== Drosophila melanogaster AIMP3, AaRS-interacting multifunctional protein 3 [Q8MKK1] ==

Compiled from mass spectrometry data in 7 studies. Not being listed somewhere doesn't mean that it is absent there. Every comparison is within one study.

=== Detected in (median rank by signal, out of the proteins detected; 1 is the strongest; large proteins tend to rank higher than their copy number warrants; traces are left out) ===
• S2 cells (Drosophila melanogaster with Cricket paralysis virus) | rank 840 of 1400 (1 study)
• S2 cells | rank 840 of 1400 (1 study)
• testis | rank 2000 of 5700 (1 study)
• S2R+ cells | rank 1800 of 4200 (1 study)
• prepupa | rank 2400 of 6900 (1 study)
• flight muscle | rank 1400 of 2200 (1 study)

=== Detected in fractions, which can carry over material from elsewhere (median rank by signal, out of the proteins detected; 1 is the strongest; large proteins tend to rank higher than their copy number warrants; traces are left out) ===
• S2 cells, lipid droplets | rank 820 of 4100 (1 study)

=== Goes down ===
• Fl(2)d knockdown vs lacZ control knockdown, in Drosophila S2R+ cells: 2.2-fold (n=4)

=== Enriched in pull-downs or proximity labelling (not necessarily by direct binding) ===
• double-stranded ISD vs single-stranded ISD DNA, in nucleic acid affinity pull-downs from lysates of Drosophila melanogaster S2 cells: 3.3-fold (n=3)